ARPC4, Actin-related protein 2/3 complex subunit 4 in Canis lupus [A0A5F4BQI1]

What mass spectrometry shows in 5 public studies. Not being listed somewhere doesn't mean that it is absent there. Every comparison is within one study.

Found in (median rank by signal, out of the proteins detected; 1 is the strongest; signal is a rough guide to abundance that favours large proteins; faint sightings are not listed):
• endothelial colony-forming cells	no. 280 of 7200 (1 study)
• mammary tumor	no. 200 of 2000 (1 study)
• MDCK cells (Canis lupus familiaris with Influenza A virus)	no. 780 of 1300 (1 study)
• SI-6 cells (Canis lupus familiaris with Influenza A virus)	no. 860 of 1300 (1 study)

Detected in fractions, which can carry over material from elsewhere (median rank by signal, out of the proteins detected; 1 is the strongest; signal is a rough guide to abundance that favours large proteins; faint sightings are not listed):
• proximal colon, mucus	no. 280 of 3200 (1 study)
• cecum, mucus	no. 270 of 2700 (1 study)
• ileum, mucus	no. 290 of 3100 (1 study)
• jejunum, mucus	no. 310 of 3500 (1 study)
• duodenum, mucus	no. 310 of 3300 (1 study)
• distal colon, mucus	no. 370 of 3600 (1 study)
• dog uterine stromal cells, extracellular vesicles	no. 520 of 2200 (1 study)